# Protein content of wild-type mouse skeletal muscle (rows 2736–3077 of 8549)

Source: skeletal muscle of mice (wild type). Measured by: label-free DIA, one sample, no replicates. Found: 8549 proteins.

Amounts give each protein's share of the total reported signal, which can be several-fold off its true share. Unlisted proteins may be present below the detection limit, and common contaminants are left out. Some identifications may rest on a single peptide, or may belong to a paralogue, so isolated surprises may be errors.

Ctnnd1, Catenin delta-1 [27 ppm]
Gtf2a1, Transcription initiation factor IIA subunit 1 [27 ppm]
Alox5ap, Arachidonate 5-lipoxygenase-activating protein [27 ppm]
Tia1, Cytotoxic granule associated RNA binding protein TIA1 [27 ppm]
Stam, Signal transducing adapter molecule 1 [27 ppm]
Spi1, Transcription factor PU.1 [27 ppm]
Afdn, Afadin [27 ppm]
Stx8, Syntaxin-8 [27 ppm]
Wwtr1, WW domain-containing transcription regulator protein 1 [27 ppm]
Ccar2, Cell cycle and apoptosis regulator protein 2 [27 ppm]
Hnrnpul1, Heterogeneous nuclear ribonucleoprotein U-like protein 1 [27 ppm]
Chp1, Calcineurin B homologous protein 1 [27 ppm]
Rnf114, E3 ubiquitin-protein ligase RNF114 [27 ppm]
Ano6, Anoctamin-6 [27 ppm]
Stom, Stomatin [27 ppm]
Icam2, Intercellular adhesion molecule 2 [27 ppm]
Ltbp4, Latent-transforming growth factor beta-binding protein 4 [27 ppm]
Prpf40a, Pre-mRNA-processing factor 40 homolog A [27 ppm]
Hmgn1, Non-histone chromosomal protein HMG-14 [27 ppm]
Usp33, Ubiquitin carboxyl-terminal hydrolase 33 [27 ppm]
Twf1, Twinfilin-1 [27 ppm]
Ipo9, Importin-9 [27 ppm]
Chmp1a, Charged multivesicular body protein 1a [27 ppm]
Ctsl, Procathepsin L [27 ppm]
Aspscr1, Tether containing UBX domain for GLUT4 [27 ppm]
Leng9, Leukocyte receptor cluster member 9 [27 ppm]
Tmx4, Thioredoxin-related transmembrane protein 4 [27 ppm]
Steap4, Metalloreductase STEAP4 [27 ppm]
Wdhd1, WD repeat and HMG-box DNA-binding protein 1 [27 ppm]
Pdk3, [Pyruvate dehydrogenase (acetyl-transferring)] kinase isozyme 3, mitochondrial [27 ppm]
Cadm3, Cell adhesion molecule 3 [27 ppm]
Ccdc25, Coiled-coil domain-containing protein 25 [27 ppm]
Clint1, Clathrin interactor 1 [27 ppm]
Cry1, Cryptochrome-1 [27 ppm]
C3orf18, Uncharacterized protein C3orf18 homolog [27 ppm]
Chd4, Chromodomain-helicase-DNA-binding protein 4 [27 ppm]
Pomgnt1, Protein O-linked-mannose beta-1,2-N-acetylglucosaminyltransferase 1 [27 ppm]
Atg4a, Cysteine protease ATG4A [27 ppm]
Ccdc88b, Coiled-coil domain-containing protein 88B [26 ppm]
Itih3, Inter-alpha-trypsin inhibitor heavy chain H3 [26 ppm]
Pctp, Phosphatidylcholine transfer protein [26 ppm]
Top1, DNA topoisomerase 1 [26 ppm]
Ctsh, Pro-cathepsin H [26 ppm]
Dpt, Dermatopontin [26 ppm]
Plxnb1, Plexin-B1 [26 ppm]
Gng12, Guanine nucleotide-binding protein G(I)/G(S)/G(O) subunit gamma-12 [26 ppm]
Pfkfb4, 6-phosphofructo-2-kinase/fructose-2,6-bisphosphatase 4 [26 ppm]
Sh3glb2, Endophilin-B2 [26 ppm]
Sdhaf2, Succinate dehydrogenase assembly factor 2, mitochondrial [26 ppm]
C1galt1, Glycoprotein-N-acetylgalactosamine 3-beta-galactosyltransferase 1 [26 ppm]
Champ1, Chromosome alignment-maintaining phosphoprotein 1 [26 ppm]
Tmod1, Tropomodulin-1 [26 ppm]
Setd5, Histone-lysine N-methyltransferase SETD5 [26 ppm]
Acbd3, Golgi resident protein GCP60 [26 ppm]
Col18a1, Collagen alpha-1(XVIII) chain [26 ppm]
Mrpl1, Large ribosomal subunit protein uL1m [26 ppm]
Ccdc90b, Coiled-coil domain-containing protein 90B, mitochondrial [26 ppm]
Cul4b, Cullin-4B [26 ppm]
Ddx42, ATP-dependent RNA helicase DDX42 [26 ppm]
Pycard, Apoptosis-associated speck-like protein containing a CARD [26 ppm]
Slk, STE20-like serine/threonine-protein kinase [26 ppm]
Nmral1, NmrA-like family domain-containing protein 1 [26 ppm]
Abraxas2, BRISC complex subunit Abraxas 2 [26 ppm]
Slc66a2, Solute carrier family 66 member 2 [26 ppm]
Mpp2, MAGUK p55 subfamily member 2 [26 ppm]
Aars2, Alanine--tRNA ligase, mitochondrial [26 ppm]
Timm17b, Mitochondrial import inner membrane translocase subunit Tim17-B [26 ppm]
Ipp, Actin-binding protein IPP [26 ppm]
Usp25, Ubiquitin carboxyl-terminal hydrolase 25 [26 ppm]
Ngp, Neutrophilic granule protein [26 ppm]
Tmem258, Dolichyl-diphosphooligosaccharide--protein glycosyltransferase subunit TMEM258 [26 ppm]
Wbp2, WW domain-binding protein 2 [26 ppm]
Gpr107, Protein GPR107 [26 ppm]
Polr2b, DNA-directed RNA polymerase II subunit RPB2 [26 ppm]
Nagk, N-acetyl-D-glucosamine kinase [26 ppm]
Coro6, Coronin-6 [26 ppm]
Syne3, Nesprin-3 [26 ppm]
Fbxo42, F-box only protein 42 [26 ppm]
Usp24, Ubiquitin carboxyl-terminal hydrolase 24 [26 ppm]
Igfbp5, Insulin-like growth factor-binding protein 5 [26 ppm]
Smu1, WD40 repeat-containing protein SMU1 [26 ppm]
Nop2, 28S rRNA (cytosine-C(5))-methyltransferase [26 ppm]
Nfix, Nuclear factor 1 X-type [26 ppm]
Inpp4a, Inositol polyphosphate-4-phosphatase type I A [26 ppm]
Mrps6, Small ribosomal subunit protein bS6m [26 ppm]
Qtrt1, Queuine tRNA-ribosyltransferase catalytic subunit 1 [26 ppm]
Ltf, Lactotransferrin [26 ppm]
Ogfod3, 2-oxoglutarate and iron-dependent oxygenase domain-containing protein 3 [26 ppm]
Tnks1bp1, 182 kDa tankyrase-1-binding protein [26 ppm]
Stag2, Cohesin subunit SA-2 [26 ppm]
Gfpt2, Glutamine--fructose-6-phosphate aminotransferase [isomerizing] 2 [26 ppm]
Hspa2, Heat shock-related 70 kDa protein 2 [25 ppm]
Rbm15, RNA-binding protein 15 [25 ppm]
Aktip, AKT-interacting protein [25 ppm]
Kcna7, Potassium voltage-gated channel subfamily A member 7 [25 ppm]
Thbs4, Thrombospondin-4 [25 ppm]
Cspg4, Chondroitin sulfate proteoglycan 4 [25 ppm]
Kti12, Protein KTI12 homolog [25 ppm]
Exoc4, Exocyst complex component 4 [25 ppm]
Mrps7, Small ribosomal subunit protein uS7m [25 ppm]
Ensa, Alpha-endosulfine [25 ppm]
Tor1aip1, Torsin-1A-interacting protein 1 [25 ppm]
Ufl1, E3 UFM1-protein ligase 1 [25 ppm]
Itm2a, Integral membrane protein 2A [25 ppm]
Lman2l, VIP36-like protein [25 ppm]
Serac1, Protein SERAC1 [25 ppm]
Abcd2, ATP-binding cassette sub-family D member 2 [25 ppm]
Mpdu1, Mannose-P-dolichol utilization defect 1 protein [25 ppm]
Dpp4, Dipeptidyl peptidase 4 [25 ppm]
Aldh3a2, Aldehyde dehydrogenase family 3 member A2 [25 ppm]
Niban2, Protein Niban 2 [25 ppm]
Emc3, ER membrane protein complex subunit 3 [25 ppm]
Yars2, Tyrosine--tRNA ligase, mitochondrial [25 ppm]
Mospd1, Motile sperm domain-containing protein 1 [25 ppm]
Chrac1, Chromatin accessibility complex protein 1 [25 ppm]
Ca14, Carbonic anhydrase 14 [25 ppm]
Eea1, Early endosome antigen 1 [25 ppm]
Lrrc52, Leucine-rich repeat-containing protein 52 [25 ppm]
Agps, Alkyldihydroxyacetonephosphate synthase, peroxisomal [25 ppm]
Aldh5a1, Succinate-semialdehyde dehydrogenase, mitochondrial [25 ppm]
Bag1, BAG family molecular chaperone regulator 1 [25 ppm]
Ttc19, Tetratricopeptide repeat protein 19, mitochondrial [25 ppm]
Golga2, Golgin subfamily A member 2 [25 ppm]
Rbpms, RNA-binding protein with multiple splicing [25 ppm]
Hras, GTPase HRas [25 ppm]
Babam2, BRISC and BRCA1-A complex member 2 [25 ppm]
Atg5, Autophagy protein 5 [25 ppm]
Ndufaf2, NADH dehydrogenase [ubiquinone] 1 alpha subcomplex assembly factor 2 [25 ppm]
Rrm1, Ribonucleoside-diphosphate reductase large subunit [25 ppm]
Chchd1, Small ribosomal subunit protein mS37 [25 ppm]
Mrpl52, Large ribosomal subunit protein mL52 [25 ppm]
Gstt3, Glutathione S-transferase theta-3 [25 ppm]
Wwox, WW domain-containing oxidoreductase [25 ppm]
Tor1aip2, Torsin-1A-interacting protein 2 [25 ppm]
Ptprc, Receptor-type tyrosine-protein phosphatase C [25 ppm]
Snap23, Synaptosomal-associated protein 23 [25 ppm]
Nub1, NEDD8 ultimate buster 1 [25 ppm]
Pds5a, Sister chromatid cohesion protein PDS5 homolog A [25 ppm]
Use1, Vesicle transport protein USE1 [25 ppm]
Clcn1, Chloride channel protein 1 [25 ppm]
S1pr1, Sphingosine 1-phosphate receptor 1 [25 ppm]
Angpt1, Angiopoietin-1 [25 ppm]
Rhob, Rho-related GTP-binding protein RhoB [25 ppm]
Pcnp, PEST proteolytic signal-containing nuclear protein [25 ppm]
Tsr2, Pre-rRNA-processing protein TSR2 homolog [25 ppm]
Sntb2, Beta-2-syntrophin [25 ppm]
Col6a5, Collagen alpha-5(VI) chain [25 ppm]
Ptgr1, Prostaglandin reductase 1 [25 ppm]
Magoh, Protein mago nashi homolog [25 ppm]
Sirt5, NAD-dependent protein deacylase sirtuin-5, mitochondrial [25 ppm]
Aldh3a1, Aldehyde dehydrogenase, dimeric NADP-preferring [25 ppm]
Arhgef2, Rho guanine nucleotide exchange factor 2 [25 ppm]
G6pc3, Glucose-6-phosphatase 3 [25 ppm]
Foxj3, Forkhead box protein J3 [25 ppm]
Gypa, Glycophorin-A [25 ppm]
Nudt3, Diphosphoinositol polyphosphate phosphohydrolase 1 [25 ppm]
Commd2, COMM domain-containing protein 2 [25 ppm]
Scfd2, Sec1 family domain-containing protein 2 [25 ppm]
Cbll1, E3 ubiquitin-protein ligase Hakai [25 ppm]
Art1, GPI-linked NAD(P)(+)--arginine ADP-ribosyltransferase 1 [25 ppm]
Rae1, mRNA export factor [25 ppm]
Plod3, Multifunctional procollagen lysine hydroxylase and glycosyltransferase LH3 [25 ppm]
Camk1, Calcium/calmodulin-dependent protein kinase type 1 [25 ppm]
Plin3, Perilipin-3 [25 ppm]
Alpk3, Alpha-protein kinase 3 [25 ppm]
Atp6v1d, V-type proton ATPase subunit D [24 ppm]
Lgmn, Legumain [24 ppm]
Ankrd13a, Ankyrin repeat domain-containing protein 13A [24 ppm]
Oma1, Metalloendopeptidase OMA1, mitochondrial [24 ppm]
Dctn4, Dynactin subunit 4 [24 ppm]
Rad23a, UV excision repair protein RAD23 homolog A [24 ppm]
Snx27, Sorting nexin-27 [24 ppm]
Tcea3, Transcription elongation factor A protein 3 [24 ppm]
FAM120A, Constitutive coactivator of PPAR-gamma-like protein 1 [24 ppm]
Ankle2, Ankyrin repeat and LEM domain-containing protein 2 [24 ppm]
Mycbp2, E3 ubiquitin-protein ligase MYCBP2 [24 ppm]
Dnajb12, DnaJ homolog subfamily B member 12 [24 ppm]
Map1b, Microtubule-associated protein 1B [24 ppm]
Limd1, LIM domain-containing protein 1 [24 ppm]
Ripor3, RIPOR family member 3 [24 ppm]
Epm2a, Laforin [24 ppm]
Pon1, Serum paraoxonase/arylesterase 1 [24 ppm]
Siah1a/Siah1b, E3 ubiquitin-protein ligase SIAH1A [24 ppm]
Ubxn4, UBX domain-containing protein 4 [24 ppm]
Ppil1, Peptidyl-prolyl cis-trans isomerase-like 1 [24 ppm]
P4ha2, Prolyl 4-hydroxylase subunit alpha-2 [24 ppm]
Lsm2, U6 snRNA-associated Sm-like protein LSm2 [24 ppm]
Pptc7, Protein phosphatase PTC7 homolog [24 ppm]
Ap3m1, AP-3 complex subunit mu-1 [24 ppm]
Drap1, Dr1-associated corepressor [24 ppm]
Plxnb2, Plexin-B2 [24 ppm]
Selenop, Selenoprotein P [24 ppm]
Golph3l, Golgi phosphoprotein 3-like [24 ppm]
Prkag2, 5'-AMP-activated protein kinase subunit gamma-2 [24 ppm]
Supt5h, Transcription elongation factor SPT5 [24 ppm]
Srpk3, SRSF protein kinase 3 [24 ppm]
Trit1, tRNA dimethylallyltransferase [24 ppm]
Tpp1, Tripeptidyl-peptidase 1 [24 ppm]
Pofut2, GDP-fucose protein O-fucosyltransferase 2 [24 ppm]
Hint3, Adenosine 5'-monophosphoramidase HINT3 [24 ppm]
Tomm5, Mitochondrial import receptor subunit TOM5 homolog [24 ppm]
Chst3, Carbohydrate sulfotransferase 3 [24 ppm]
Saysd1, SAYSvFN domain-containing protein 1 [24 ppm]
Cad, Multifunctional protein CAD [24 ppm]
Acsl4, Long-chain-fatty-acid--CoA ligase 4 [24 ppm]
Sec62, Translocation protein SEC62 [24 ppm]
Clasp2, CLIP-associating protein 2 [24 ppm]
Hmgcs1, Hydroxymethylglutaryl-CoA synthase, cytoplasmic [24 ppm]
Nde1, Nuclear distribution protein nudE homolog 1 [24 ppm]
Mrps28, Small ribosomal subunit protein bS1m [24 ppm]
Dpp9, Dipeptidyl peptidase 9 [24 ppm]
Gatd1, Glutamine amidotransferase-like class 1 domain-containing protein 1 [24 ppm]
Reep1, Receptor expression-enhancing protein 1 [24 ppm]
Mcrip1, Mapk-regulated corepressor-interacting protein 1 [24 ppm]
Tbc1d1, TBC1 domain family member 1 [24 ppm]
Nsd3, Histone-lysine N-methyltransferase NSD3 [24 ppm]
Bag6, Large proline-rich protein BAG6 [24 ppm]
Irgm1, Immunity-related GTPase family M protein 1 [24 ppm]
Bola1, BolA-like protein 1 [24 ppm]
Crym, Ketimine reductase mu-crystallin [24 ppm]
Mrc2, C-type mannose receptor 2 [24 ppm]
Nfatc1, Nuclear factor of activated T-cells, cytoplasmic 1 [24 ppm]
Cnn1, Calponin-1 [24 ppm]
Prg2, Bone marrow proteoglycan [24 ppm]
Pyurf, Protein preY, mitochondrial [24 ppm]
Uba6, Ubiquitin-like modifier-activating enzyme 6 [24 ppm]
Serpind1, Heparin cofactor 2 [24 ppm]
Pggt1b, Geranylgeranyl transferase type-1 subunit beta [24 ppm]
Spta1, Spectrin alpha chain, erythrocytic 1 [24 ppm]
Prepl, Prolyl endopeptidase-like [24 ppm]
Gstm4, Glutathione S-transferase Mu 4 [23 ppm]
Fam136a, Protein FAM136A [23 ppm]
Golga5, Golgin subfamily A member 5 [23 ppm]
Mrpl57, Large ribosomal subunit protein mL63 [23 ppm]
Wdr45b, WD repeat domain phosphoinositide-interacting protein 3 [23 ppm]
Mipep, Mitochondrial intermediate peptidase [23 ppm]
Micu1, Calcium uptake protein 1, mitochondrial [23 ppm]
Pnkp, Bifunctional polynucleotide phosphatase/kinase [23 ppm]
Lactb, Serine beta-lactamase-like protein LACTB, mitochondrial [23 ppm]
Agfg1, Arf-GAP domain and FG repeat-containing protein 1 [23 ppm]
Sco2, Protein SCO2 homolog, mitochondrial [23 ppm]
Prrc2a, Protein PRRC2A [23 ppm]
Slc2a1, Solute carrier family 2, facilitated glucose transporter member 1 [23 ppm]
Npl, N-acetylneuraminate lyase [23 ppm]
Kif19, Kinesin-like protein KIF19 [23 ppm]
Tprg1l, Tumor protein p63-regulated gene 1-like protein [23 ppm]
Celf1, CUGBP Elav-like family member 1 [23 ppm]
Coq3, Ubiquinone biosynthesis O-methyltransferase, mitochondrial [23 ppm]
R3hcc1l, Coiled-coil domain-containing protein R3HCC1L [23 ppm]
Sqor, Sulfide:quinone oxidoreductase, mitochondrial [23 ppm]
Myl4, Myosin light chain 4 [23 ppm]
Urm1, Ubiquitin-related modifier 1 [23 ppm]
Smarca5, SWI/SNF-related matrix-associated actin-dependent regulator of chromatin subfamily A member 5 [23 ppm]
Ap4m1, AP-4 complex subunit mu-1 [23 ppm]
Lemd2, LEM domain-containing protein 2 [23 ppm]
Uap1l1, UDP-N-acetylhexosamine pyrophosphorylase-like protein 1 [23 ppm]
Reg3b, Regenerating islet-derived protein 3-beta [23 ppm]
Tmem70, Transmembrane protein 70, mitochondrial [23 ppm]
Fbxo30, F-box only protein 30 [23 ppm]
Larp4b, La-related protein 4B [23 ppm]
Xiap, E3 ubiquitin-protein ligase XIAP [23 ppm]
Smchd1, Structural maintenance of chromosomes flexible hinge domain-containing protein 1 [23 ppm]
Desi1, Desumoylating isopeptidase 1 [23 ppm]
Cdc16, Cell division cycle protein 16 homolog [23 ppm]
Scn1b, Sodium channel regulatory subunit beta-1 [23 ppm]
Ppp1r12a, Protein phosphatase 1 regulatory subunit 12A [23 ppm]
Rhot1, Mitochondrial Rho GTPase 1 [23 ppm]
Abcg2, Broad substrate specificity ATP-binding cassette transporter ABCG2 [23 ppm]
Tubb4a, Tubulin beta-4A chain [23 ppm]
Banp, Protein BANP [23 ppm]
Srrt, Serrate RNA effector molecule homolog [23 ppm]
Arhgef1, Rho guanine nucleotide exchange factor 1 [23 ppm]
Mrps26, Small ribosomal subunit protein mS26 [23 ppm]
Ttc1, Tetratricopeptide repeat protein 1 [23 ppm]
Ccz1, Vacuolar fusion protein CCZ1 homolog [23 ppm]
Homer2, Homer protein homolog 2 [23 ppm]
Mapk8, Mitogen-activated protein kinase 8 [23 ppm]
Ccs, Copper chaperone for superoxide dismutase [23 ppm]
Gpc4, Glypican-4 [23 ppm]
Sco1, Protein SCO1 homolog, mitochondrial [23 ppm]
Smug1, Single-strand selective monofunctional uracil DNA glycosylase [23 ppm]
Sfxn1, Sideroflexin-1 [23 ppm]
Gfpt1, Glutamine--fructose-6-phosphate aminotransferase [isomerizing] 1 [23 ppm]
Yif1a, Protein YIF1A [23 ppm]
Tubb2b, Tubulin beta-2B chain [23 ppm]
Cnpy3, Protein canopy homolog 3 [23 ppm]
Ap1s2, AP-1 complex subunit sigma-2 [23 ppm]
Niban1, Protein Niban 1 [23 ppm]
Timm22, Mitochondrial import inner membrane translocase subunit Tim22 [23 ppm]
Osbpl1a, Oxysterol-binding protein-related protein 1 [23 ppm]
Gba1, Lysosomal acid glucosylceramidase [23 ppm]
Ubqln1, Ubiquilin-1 [23 ppm]
Pafah1b3, Platelet-activating factor acetylhydrolase IB subunit alpha1 [23 ppm]
Asb10, Ankyrin repeat and SOCS box protein 10 [23 ppm]
Tbce, Tubulin-specific chaperone E [23 ppm]
Mrpl9, Large ribosomal subunit protein bL9m [23 ppm]
Atl3, Atlastin-3 [23 ppm]
Rex1bd, Required for excision 1-B domain-containing protein [23 ppm]
Gpaa1, GPI-anchor transamidase component GPAA1 [23 ppm]
Col6a6, Collagen alpha-6(VI) chain [23 ppm]
Actr3b, Actin-related protein 3B [23 ppm]
Ptpn6, Tyrosine-protein phosphatase non-receptor type 6 [23 ppm]
Emc10, ER membrane protein complex subunit 10 [22 ppm]
Ppat, Amidophosphoribosyltransferase [22 ppm]
Atg10, Ubiquitin-like-conjugating enzyme ATG10 [22 ppm]
Dnm3, Dynamin-3 [22 ppm]
Strip1, Striatin-interacting protein 1 [22 ppm]
Hacd3, Very-long-chain (3R)-3-hydroxyacyl-CoA dehydratase 3 [22 ppm]
Pald1, Paladin [22 ppm]
Mrps30, Large ribosomal subunit protein mL65 [22 ppm]
Nup35, Nucleoporin NUP35 [22 ppm]
Pola2, DNA polymerase alpha subunit B [22 ppm]
Pld3, 5'-3' exonuclease PLD3 [22 ppm]
Tmed2, Transmembrane emp24 domain-containing protein 2 [22 ppm]
Paip2, Polyadenylate-binding protein-interacting protein 2 [22 ppm]
Cr1l, Complement component receptor 1-like protein [22 ppm]
Drg1, Developmentally-regulated GTP-binding protein 1 [22 ppm]
Col4a2, Collagen alpha-2(IV) chain [22 ppm]
Pck1, Phosphoenolpyruvate carboxykinase, cytosolic [GTP] [22 ppm]
Yes1, Tyrosine-protein kinase Yes [22 ppm]
Pnpt1, Polyribonucleotide nucleotidyltransferase 1, mitochondrial [22 ppm]
Ipo13, Importin-13 [22 ppm]
Myh14, Myosin-14 [22 ppm]
Prkg1, cGMP-dependent protein kinase 1 [22 ppm]
Rcn2, Reticulocalbin-2 [22 ppm]
Emp3, Epithelial membrane protein 3 [22 ppm]
Magt1, Dolichyl-diphosphooligosaccharide--protein glycosyltransferase subunit MAGT1 [22 ppm]
Rab22a, Ras-related protein Rab-22A [22 ppm]
Lmbrd1, Lysosomal cobalamin transport escort protein LMBD1 [22 ppm]
Mrpl27, Large ribosomal subunit protein bL27m [22 ppm]
Rgcc, Regulator of cell cycle RGCC [22 ppm]
Zpr1, Zinc finger protein ZPR1 [22 ppm]
Oxa1l, Mitochondrial inner membrane protein OXA1L [22 ppm]
Cdh5, Cadherin-5 [22 ppm]
Cbfb, Core-binding factor subunit beta [22 ppm]
Naa10, N-alpha-acetyltransferase 10 [22 ppm]
Mtif2, Translation initiation factor IF-2, mitochondrial [22 ppm]
Arpin, Arpin [22 ppm]
Wipf3, WAS/WASL-interacting protein family member 3 [22 ppm]
Sfpq, Splicing factor, proline- and glutamine-rich [22 ppm]
Dhx30, ATP-dependent RNA helicase DHX30 [22 ppm]
Nxn, Nucleoredoxin [22 ppm]